**Canis lupus CTSS – Cathepsin S**

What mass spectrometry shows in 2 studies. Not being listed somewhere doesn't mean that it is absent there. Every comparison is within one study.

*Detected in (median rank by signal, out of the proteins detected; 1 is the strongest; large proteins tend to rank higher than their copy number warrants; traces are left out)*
cerebrospinal fluid  #320 of 1000 (1 study)

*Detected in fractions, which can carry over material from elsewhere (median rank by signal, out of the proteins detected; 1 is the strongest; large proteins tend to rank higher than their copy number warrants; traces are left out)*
cerebrospinal fluid, depleted of abundant proteins  #250 of 1100 (1 study)
cecum, mucus  #650 of 2700 (1 study)

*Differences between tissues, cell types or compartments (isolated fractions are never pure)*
SEC fraction 3 (EV-enriched) vs intact CSF [pooled cerebrospinal fluid from dogs]: 25-fold lower (n=3)